**A0A287H1L2 (Uncharacterized protein) in Hordeum vulgare**

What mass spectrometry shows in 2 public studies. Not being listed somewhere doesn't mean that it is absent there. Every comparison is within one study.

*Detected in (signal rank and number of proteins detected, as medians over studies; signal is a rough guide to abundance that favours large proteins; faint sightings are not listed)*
root tip; rank 320 of 3900 (1 study)
root; rank 490 of 1900 (1 study)
shoot; rank 640 of 1800 (1 study)

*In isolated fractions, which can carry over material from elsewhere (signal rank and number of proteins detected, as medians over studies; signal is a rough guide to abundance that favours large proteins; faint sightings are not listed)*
root tip, chromosome-depleted fraction; rank 240 of 4200 (1 study)
root tip, chromosomes; rank 260 of 3400 (1 study)